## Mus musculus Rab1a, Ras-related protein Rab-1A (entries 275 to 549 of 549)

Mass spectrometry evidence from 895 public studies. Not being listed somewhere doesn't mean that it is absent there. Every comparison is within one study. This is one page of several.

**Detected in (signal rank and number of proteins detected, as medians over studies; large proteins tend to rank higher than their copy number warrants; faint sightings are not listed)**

- ileum (Mus musculus with Schistosoma mansoni)  no. 370 of 1100 (1 study)
- retinal progenitor cells  no. 780 of 4700 (1 study)
- activated B cells  no. 1000 of 7800 (2 studies, 750 to 1300)
- muscle-tendon junction  no. 680 of 3400 (1 study)
- AML12 cells  no. 770 of 4100 (3 studies, 200 to 1000)
- skeletal muscle  no. 690 of 3200 (14 studies, middle half 580 to 890)
- Hoxb8-FL cells  no. 620 of 2600 (1 study)
- full-grown oocytes  no. 700 of 3200 (2 studies, 230 to 1200)
- Th2 cells  no. 1100 of 7200 (2 studies, 910 to 1200)
- activated T cells  no. 600 of 2300 (1 study)
- BMA3.1A7 cells  no. 930 of 5500 (1 study)
- preMegE bone marrow progenitors  no. 820 of 4200 (1 study)
- skeletal muscle fibers  no. 520 of 1700 (2 studies, 440 to 600)
- CD4+ T cells  no. 1000 of 6100 (9 studies, middle half 790 to 1500)
- renal proximal tubule cells  no. 590 of 2000 (1 study)
- T-cell blasts  no. 840 of 4100 (1 study)
- cortical astrocytes  no. 1100 of 6500 (1 study)
- naive CD8+ T cells  no. 900 of 4700 (2 studies, 560 to 1200)
- pancreatic beta cells  no. 680 of 2700 (2 studies, 330 to 1000)
- abscess interface (Mus musculus with Staphylococcus aureus)  no. 620 of 2200 (1 study)
- quadriceps muscle  no. 840 of 4000 (3 studies, 300 to 1200)
- neuroblastoma tumor  no. 1200 of 8200 (2 studies, 680 to 1700)
- preCFU-E bone marrow progenitors  no. 880 of 4400 (1 study)
- CLU177 cells  no. 880 of 4100 (1 study)
- E0771 cells  no. 1100 of 6000 (1 study)
- forebrain excitatory neurons  no. 970 of 4700 (1 study)
- cochlea  no. 510 of 1300 (1 study)
- N9 microglia  no. 1100 of 6300 (1 study)
- NSC-34 cells  no. 1100 of 6300 (1 study)
- kidney abscess (Mus musculus with Staphylococcus aureus)  no. 660 of 2100 (1 study)
- urine  no. 670 of 2000 (1 study)
- immortalized bone marrow-derived macrophages  no. 1000 of 4400 (5 studies, 640 to 1800)
- blood plasma  no. 630 of 1700 (2 studies, 560 to 700)
- primary hepatocytes  no. 1100 of 4900 (2 studies, 600 to 1600)
- mammary tumor cells  no. 820 of 2800 (2 studies, 350 to 1300)
- soleus muscle  no. 920 of 3500 (6 studies, 440 to 1700)
- bone marrow stromal cells  no. 440 of 800 (1 study)
- intestinal dendritic cells  no. 380 of 580 (1 study)
- hippocampal slice culture  no. 660 of 1800 (1 study)
- flexor digitorum brevis muscle  no. 650 of 1700 (1 study)
- kidney cortex  no. 660 of 1700 (2 studies, 540 to 780)
- lineage-negative bone marrow cells  no. 1000 of 4000 (1 study)
- colon (Mus musculus with Citrobacter rodentium)  no. 1100 of 4700 (1 study)
- heart left ventricle  no. 830 of 2500 (6 studies, 190 to 1000)
- pre-B cells  no. 910 of 3000 (2 studies, 900 to 920)
- pluripotent stem cells  no. 1400 of 7000 (1 study)
- MutuDC cells  no. 1400 of 6400 (1 study)
- cardiomyocytes  no. 720 of 1800 (3 studies, 380 to 1100)
- forearm bone  no. 1400 of 6400 (1 study)
- LSK hematopoietic stem and progenitor cells  no. 680 of 1500 (1 study)
- medial forebrain bundle  no. 680 of 1500 (1 study)
- primary myoblasts  no. 1300 of 5000 (2 studies, 340 to 2200)
- B16-F10 cells  no. 1500 of 7400 (1 study)
- hepatoma cells  no. 1700 of 8600 (1 study)
- cerebral microvessels  no. 860 of 2300 (1 study)
- calvaria  no. 1200 of 4600 (1 study)
- femur  no. 1500 of 6200 (1 study)
- TtT/GF cells  no. 830 of 2000 (1 study)
- synovial fluid  no. 830 of 2000 (1 study)
- embryo head  no. 1600 of 7400 (1 study)
- Th17 cells  no. 1300 of 4600 (2 studies, 780 to 1800)
- pelvis  no. 1500 of 6100 (1 study)
- mini-oocytes  no. 1500 of 6000 (1 study)
- induced regulatory T cells  no. 1200 of 3800 (1 study)
- podocytes  no. 1700 of 5500 (2 studies, 150 to 3200)
- bone marrow pro/pre-B cells  no. 1500 of 4200 (1 study)
- cerebrospinal fluid  no. 1100 of 2200 (3 studies, 620 to 1400)
- kidney tubules  no. 2000 of 6100 (2 studies, 1700 to 2200)
- midbrain  no. 1900 of 5100 (1 study)
- kidney (Mus musculus with Mouse kidney parvovirus)  no. 1400 of 2100 (1 study)
- reticulocytes  no. 1400 of 2000 (1 study)
- MH22a cells  no. 2400 of 6300 (1 study)
- cecal submucosal edema  no. 1400 of 2100 (1 study)
- adipose tissue  no. 2600 of 6500 (1 study)

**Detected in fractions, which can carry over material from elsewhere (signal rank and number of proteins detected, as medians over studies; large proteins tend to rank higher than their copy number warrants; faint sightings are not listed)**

- brain microvessels, microvascular fragments  no. 42 of 9100 (1 study)
- dental epithelium, cytoplasm  no. 22 of 790 (1 study)
- small intestinal epithelial cells, membranes  no. 68 of 6400 (1 study)
- bone marrow, membranes  no. 89 of 8500 (1 study)
- bone marrow-derived dendritic cells, phagosomes  no. 51 of 2300 (1 study)
- dental epithelium, nucleus  no. 51 of 2000 (1 study)
- striatum, synaptosomes  no. 110 of 7800 (1 study)
- hepatic stellate cells, membranes  no. 81 of 3900 (1 study)
- bone marrow-derived macrophages, phagosomes  no. 64 of 2100 (1 study)
- COPI vesicles  no. 35 of 560 (1 study)
- splenic dendritic cells, plasma membrane  no. 58 of 1400 (1 study)
- primary myoblasts, cytoplasm  no. 100 of 3800 (1 study)
- splenic dendritic cells, intracellular compartment  no. 74 of 1500 (1 study)
- heart left ventricle, soluble fraction  no. 120 of 3800 (1 study)
- C2C12 cells, cytoplasm  no. 170 of 6900 (1 study)
- embryonic fibroblasts, membranes  no. 140 of 3700 (1 study)
- MIN6 cells, culture medium  no. 75 of 1100 (1 study)
- RAW264.7 cells, phagosomes  no. 120 of 2800 (1 study)
- cerebral cortex, synaptic membranes  no. 80 of 1100 (1 study)
- mesothelial cells, membranes  no. 190 of 6000 (1 study)
- inferior colliculus, synaptosome-enriched P2 fraction  no. 170 of 4700 (1 study)
- brain, membranes  no. 170 of 3900 (3 studies, 130 to 920)
- brain, myelin  no. 100 of 1300 (2 studies, 57 to 150)
- cerebral cortex, synaptosomes  no. 260 of 8100 (1 study)
- RAW264.7 cells, exosomes  no. 83 of 790 (1 study)
- cerebral cortex, synaptoneurosomes  no. 220 of 5500 (2 studies, 190 to 250)
- striatum, extracellular vesicles  no. 85 of 790 (1 study)
- cultured cancer cell lines, extracellular vesicles  no. 110 of 1400 (1 study)
- B16-F10 cells, extracellular vesicles  no. 120 of 1400 (2 studies, 61 to 180)
- striatum, crude synaptosomes  no. 92 of 830 (1 study)
- stem cells, chromatin  no. 220 of 4300 (1 study)
- E0771 LM2 cells, plasma membrane  no. 200 of 3300 (1 study)
- cerebral cortex, cytosol  no. 310 of 8200 (1 study)
- tail tendon, high salt/SDS extract  no. 120 of 1100 (1 study)
- hippocampus, cytosol  no. 310 of 7800 (1 study)
- liver, extracellular matrix  no. 190 of 2800 (1 study)
- brain endothelial cells, extracellular vesicles  no. 260 of 4900 (1 study)
- T-cell blasts, exosomes  no. 200 of 3100 (1 study)
- hippocampus, autophagic vesicles  no. 160 of 1800 (1 study)
- mouse embryonic fibroblasts, extracellular vesicles  no. 73 of 380 (1 study)
- prefrontal cortex, synaptic membranes  no. 210 of 3100 (1 study)
- brain and spinal cord, myelin  no. 260 of 4400 (1 study)
- 4T1 cells, microvesicles  no. 85 of 460 (1 study)
- spinal cord, insoluble fraction  no. 250 of 3800 (1 study)
- cortical neurons, axons  no. 140 of 1100 (1 study)
- neocortex, polysomes  no. 180 of 2000 (1 study)
- intestine, integral membranes  no. 180 of 1900 (1 study)
- cerebellar neurons, axons  no. 150 of 1100 (1 study)
- intestinal organoids, mitochondria  no. 240 of 2700 (1 study)
- brain, extracellular vesicles  no. 160 of 1300 (5 studies, 110 to 260)
- kidney, integral membranes  no. 190 of 1700 (1 study)
- brain, mitochondria  no. 230 of 2400 (3 studies, 190 to 260)
- brain, amyloid plaques  no. 120 of 610 (1 study)
- skeletal muscle, integral membranes  no. 160 of 1100 (1 study)
- heart, membranes  no. 300 of 3800 (2 studies, 200 to 400)
- hippocampus, synaptic membranes  no. 270 of 2900 (1 study)
- hippocampus, synaptosomes  no. 320 of 4000 (4 studies, 82 to 450)
- brown adipocytes, mitochondria  no. 280 of 3200 (1 study)
- B16-F1 cells, extracellular vesicles  no. 190 of 1500 (1 study)
- striatum synaptosomes, synaptosomes  no. 250 of 2500 (1 study)
- cerebellum, synaptic membranes  no. 280 of 3000 (1 study)
- retina, membranes  no. 330 of 4200 (1 study)
- lung, integral membranes  no. 240 of 2200 (1 study)
- B16-F1R2 cells, extracellular vesicles  no. 200 of 1500 (1 study)
- lung, extracellular vesicles  no. 270 of 2600 (1 study)
- forebrain, integral membranes  no. 230 of 1900 (1 study)
- cortical neurons, membranes  no. 240 of 2100 (1 study)
- tail tendon, soluble fraction  no. 270 of 2600 (1 study)
- J774 macrophages, light membranes  no. 300 of 3100 (1 study)
- brain, synaptoneurosomes  no. 370 of 4300 (1 study)
- Melan-A cells, extracellular vesicles  no. 160 of 830 (1 study)
- 4T1 cells, small extracellular vesicles  no. 320 of 3300 (2 studies, 130 to 510)
- liver, membranes  no. 330 of 3500 (1 study)
- neocortex, 80S ribosomes  no. 270 of 2200 (1 study)
- MIN6 cells, extracellular vesicles  no. 190 of 1100 (1 study)
- brain, synaptosomes  no. 240 of 1800 (1 study)
- astrocytes, culture medium  no. 340 of 3400 (1 study)
- synaptosomes  no. 280 of 2300 (2 studies)
- adipocytes, extracellular vesicles  no. 240 of 1800 (1 study)
- spleen, integral membranes  no. 280 of 2200 (1 study)
- retina outer nuclear layer, outer nuclear layer  no. 330 of 3200 (1 study)
- blood plasma, extracellular vesicles  no. 160 of 670 (1 study)
- TKE2 cells, extracellular vesicles  no. 210 of 1200 (1 study)
- embryonic stem cells, cell surface  no. 200 of 1000 (1 study)
- gonadal white adipocytes, culture medium  no. 510 of 6900 (1 study)
- MC3T3-E1 cells, matrix vesicles  no. 250 of 1600 (1 study)
- heart, integral membranes  no. 200 of 1100 (1 study)
- retina photoreceptor segments, photoreceptor segments  no. 350 of 3000 (1 study)
- dermal microvascular endothelial cells, extracellular vesicles  no. 360 of 3300 (1 study)
- striatum, synaptic membranes  no. 330 of 2700 (2 studies, 230 to 430)
- embryonic stem cells, cytosol  no. 370 of 3300 (1 study)
- C2C12 cells, nucleus  no. 500 of 5800 (1 study)
- cortical cultures, culture medium (Mus musculus with Human alphaherpesvirus 1)  no. 340 of 2600 (1 study)
- striatum, synaptic mitochondria  no. 220 of 1000 (1 study)
- Neuro-2a cells, soluble fraction  no. 240 of 1300 (1 study)
- cortical cultures, culture medium  no. 350 of 2500 (1 study)
- urinary bladder, integral membranes  no. 300 of 1800 (1 study)
- primary hepatocytes, insoluble fraction  no. 330 of 2200 (1 study)
- brown adipose tissue, mitochondria  no. 370 of 2700 (2 studies, 280 to 470)
- 4T1 cells, big extracellular vesicles  no. 180 of 620 (1 study)
- cytotoxic T cells, extracellular vesicles  no. 280 of 1500 (1 study)
- 4T1 cells, extracellular vesicles  no. 240 of 1100 (1 study)
- T-cell blasts, T-cell immunological synaptosomes  no. 420 of 3300 (1 study)
- lung, insoluble fraction  no. 330 of 2000 (1 study)
- embryonic fibroblasts, chromatin gradient fraction 3  no. 230 of 990 (1 study)
- kidney, nuclear extract  no. 640 of 7200 (1 study)
- embryonic fibroblasts, chromatin gradient fraction 4  no. 330 of 1900 (1 study)
- small intestine, extracellular vesicles  no. 230 of 900 (1 study)
- sciatic nerve, myelin  no. 240 of 1000 (1 study)
- heart, mitochondria  no. 250 of 1100 (3 studies, 240 to 440)
- embryonic fibroblasts, chromatin gradient fraction 2  no. 340 of 1900 (1 study)
- skeletal muscle, soluble fraction  no. 440 of 3100 (1 study)
- lung, soluble fraction  no. 350 of 1900 (1 study)
- lung, nuclear extract  no. 700 of 7400 (1 study)
- kidney, mitochondria  no. 350 of 1600 (1 study)
- induced regulatory T cells, cell surface  no. 450 of 2400 (1 study)
- bone marrow, cytoplasm  no. 790 of 7300 (1 study)
- 3T3-J2 fibroblasts, culture medium  no. 310 of 1100 (1 study)
- hippocampus, FACS-sorted mossy fiber synaptosomes  no. 470 of 2400 (1 study)
- GT1-7 cells, mitochondria  no. 580 of 3400 (1 study)
- testis, 80S ribosomes  no. 370 of 1300 (1 study)
- small intestinal epithelial cells, cytosol  no. 730 of 4900 (1 study)
- heart, decellularized extracellular matrix  no. 530 of 2600 (1 study)
- embryonic stem cells, nucleus  no. 820 of 5400 (2 studies, 640 to 1000)
- liver, post-nuclear supernatant  no. 700 of 3800 (1 study)
- mesothelial cells, cytosol  no. 760 of 4200 (1 study)
- GT1-7 cells, light organelle pellet  no. 710 of 3500 (1 study)
- liver, cytoplasm  no. 980 of 6600 (1 study)
- gastrocnemius muscle, soluble fraction  no. 800 of 4300 (1 study)
- pancreas, soluble fraction  no. 800 of 4000 (1 study)
- embryonic stem cells, nuclear extract  no. 730 of 3200 (2 studies, 580 to 880)
- SCLC cells, extracellular vesicles  no. 620 of 2300 (1 study)
- brain, nucleus  no. 780 of 3100 (1 study)
- liver, nuclear extract  no. 1200 of 6500 (1 study)
- iKras PDAC cells, RNA-bound proteins (OOPS interface)  no. 750 of 2600 (1 study)
- hepatic stellate cells, cytosol  no. 830 of 3100 (1 study)
- liver, mitochondria  no. 780 of 2700 (1 study)
- iKras PDAC cells, OOPS organic phase  no. 770 of 2600 (1 study)
- embryonic stem cells, mitotic chromosomes  no. 860 of 3100 (1 study)
- liver, nucleus  no. 820 of 2800 (1 study)
- pluripotent stem cells, chromatin  no. 1400 of 5600 (1 study)
- embryonic stem cells, chromatin  no. 1600 of 5600 (2 studies, 880 to 2300)

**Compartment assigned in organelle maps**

- endoplasmic reticulum-golgi intermediate compartment and cis-golgi  cortical neurons

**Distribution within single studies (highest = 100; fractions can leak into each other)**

- intestinal crypt (Paneth cell-enriched) 100, intestinal villus 67, intestinal smooth muscle 30
- kidney 100, lung 65, spleen 33, thymus 16
- 4-cell embryo 100, late 2-cell embryo 92, morula 88, 8-cell embryo 86, down to blastocyst 48
- tendon 100, muscle-tendon junction 34, skeletal muscle 33
- subcutaneous white adipose tissue 100, stomach 99, gonadal adipose tissue 95, lung 94, down to skeletal muscle 18
- fractions of 4T1 cells: large extracellular vesicles 100, 2800 g pellet 59, small extracellular vesicles 44, blebbisomes 43, down to motile vesicles 14

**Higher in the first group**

- smooth muscle Srf knockout vs Cre-negative control [whole aorta of Srf-floxed mice treated with tamoxifen]: 1.5× (n=6)
- rapamycin vs no rapamycin, both with anti-IgM + anti-CD40 + IL-4 [primary B cells from mouse lymph nodes, activated in culture]: 1.6× (n=3)
- cold (6 °C) for 24 h vs thermoneutrality (30 °C) [crude mitochondrial fraction from brown adipose tissue of adult mice]: 1.6× (n=3)
- cold (6 °C) for 3 days vs thermoneutrality (30 °C) [crude mitochondrial fraction from brown adipose tissue of adult mice]: 3× (n=3)
- cold (6 °C) for 7 days vs thermoneutrality (30 °C) [crude mitochondrial fraction from brown adipose tissue of adult mice]: 5.3× (n=3)
- ZNG1 mutant vs wild type, both with Beng50 [cultured mouse cells with mutant ZNG1 vs cultured mouse cells with wild-type ZNG1]: 1.5× (n=4)
- Polrmt knockout vs control [Percoll-purified mitochondria from hearts of mice]: 1.5× (n=9)
- Mterf4 knockout vs control [Percoll-purified mitochondria from hearts of mice]: 1.6× (n=4)
- day 4 neutrophils vs day 0 progenitors, control cells [neutrophils differentiated from mouse Hoxb8 cells for 4 days vs mouse Hoxb8 cell-derived progenitors, before differentiation]: 2.6× (n=3)
- DEN-induced tumor vs nontumor tissue of DEN-treated mice [mitochondria isolated from liver of adult C3H/HeJ mice]: 1.8× (n=9)
- hepatocyte Tsc1 knockout with RagA GTP vs wild type [livers of adult female mice after 24 h fasting]: 1.3× (n=4)
- IL-4 vs untreated [cultured primary mouse mast cells]: 1.6× (n=4)
- IgE and IL-4 vs untreated [cultured primary mouse mast cells]: 1.7× (n=4)
- IL-4 and IL-33 vs untreated [cultured primary mouse mast cells]: 1.5× (n=4)
- day 21 vs day 7 of osteogenic differentiation [matrix vesicles isolated from extracellular matrix of MC3T3-E1 mouse osteoblast cultures]: 1.4× (n=3)
- ERK inhibitor (24 h) vs DMSO [primary myoblasts isolated from mouse gastrocnemius muscle and expanded in culture]: 1.6× (n=3)
- activated (CD11a-positive) vs control (CD11a-negative) CD4+ T cells, in wild-type mice [flow-sorted splenic CD4+ T cells from Plasmodium chabaudi-infected mice at day 6 of infection]: 1.5× (n=3)
- activated (CD11a-positive) vs control (CD11a-negative) CD4+ T cells, in P2rx7 knockout mice [flow-sorted splenic CD4+ T cells from Plasmodium chabaudi-infected mice at day 6 of infection]: 2.6× (n=3)

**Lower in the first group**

- low-quality vs standard-quality feeder layer, medium at 6 h [conditioned medium of lethally irradiated mouse 3T3-J2 fibroblast feeder cells]: 1.8× (n=3)
- blastocyst vs full-grown oocyte [blastocysts from C57BL/6J female x PWK/PhJ male mice, cultured in vitro from 8-cell embryos vs full-grown oocytes of C57BL/6J female mice]: 2.4× (n=2)
- Dmxl1 and Dmxl2 double knockout vs control sgRNA [conditioned Opti-MEM medium (secretome) of doxycycline-induced Cas9 mouse embryonic fibroblasts]: 1.8× (n=5)
- 120 h vs 0 h [mouse embryonic stem cell-derived gastruloids]: 1.6× (n=3)
- BB94 vs DMSO [conditioned medium of cultured pancreatic cancer cells derived from KPCP mouse tumors]: 1.5× (n=3)
- exercise training vs sedentary [triceps muscle of mice]: 1.8× (n=5)

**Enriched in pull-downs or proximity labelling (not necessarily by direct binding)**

- CD5-OST pull-down vs wild-type control pull-down, not stimulated [Strep-Tactin pull-downs from short-term expanded primary CD4+ T cells of mice]: 2.2× (n=3)
- BirA*-LSD1 pull-down vs BirA*-NLS, before retinoic acid [streptavidin pull-downs from mouse embryonic stem cells stably expressing BirA* fusion proteins]: 2.4× (n=4)
- APEX2 labeling vs APEX2-negative control [streptavidin pull-downs from striatum of adult mice with APEX2 expressed in dopaminergic neurons]: 6.2× (n=4)

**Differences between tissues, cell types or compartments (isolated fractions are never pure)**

- MoVes vs small EVs [extracellular vesicles from mouse 4T1 breast cancer cells]: 2.7× lower (n=3)
- MoVes vs large EVs [extracellular vesicles from mouse 4T1 breast cancer cells]: 7.9× lower (n=3)
- isolated brain endothelial cells vs full brain tissue [Mus musculus]: 1.7× lower (n=4)
- secretory progenitors and deep crypt secretory cells vs stem cells [Mus musculus]: 1.7× higher (n=3)
- crypt region (Paneth cell-enriched) vs smooth muscle [laser-capture microdissected regions of mouse small intestine]: 3.5× higher (n=3)
- kidney vs liver, ZT4 [Mus musculus nuclear extract]: 2.4× higher (n=3)
- kidney vs liver, ZT10 [Mus musculus nuclear extract]: 3.9× higher (n=3)
- left atrium vs left ventricle [heart tissue of mice]: 2× higher (n=3)
- liver vs kidney [Mus musculus]: 1.3× lower (n=4)
- liver vs brain [Mus musculus]: 1.6× lower (n=2)
- lung vs kidney [Mus musculus]: 1.8× lower (n=3)
- lung vs liver [Mus musculus membranes]: 2.2× higher (n=3)
- lung vs liver, ZT7 [Mus musculus nuclear extract]: 3.2× higher (n=3)
- lung vs liver, ZT10 [Mus musculus nuclear extract]: 1.8× higher (n=3)
- mesangial cells vs endothelial cells [Mus musculus]: 1.6× lower (n=5)
- TIS vs parental cell lysate [Mus musculus T-cell blasts]: 3.4× higher (n=3)
- exosomes vs parental cell lysate [Mus musculus T-cell blasts]: 8.3× higher (n=3)
- TIS vs parental cell lysate [Mus musculus T-cell blasts]: 4.4× higher (n=3)
- exosomes vs parental cell lysate [Mus musculus T-cell blasts]: 4.4× higher (n=3)
- tendon vs central muscle [soleus muscle of mice, dissected into parts]: 3× higher (n=4)
- tendon vs muscle-tendon junction [soleus muscle of mice, dissected into parts]: 2.7× higher (n=4)
- thymus vs spleen [Mus musculus]: 2.4× lower (n=3)

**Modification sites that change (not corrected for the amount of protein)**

- Y8 phosphorylation (P62821): Fgfr2 lacking exon 18 overexpression vs GFP [mouse NMuMG mammary epithelial cells stably expressing the indicated construct]: quantified only in Fgfr2-dE18 (n=4)
- Y8 phosphorylation (P62821): Fgfr2 lacking exon 18 vs full-length Fgfr2 [mouse NMuMG mammary epithelial cells stably expressing the indicated construct]: quantified only in Fgfr2-dE18 (n=4)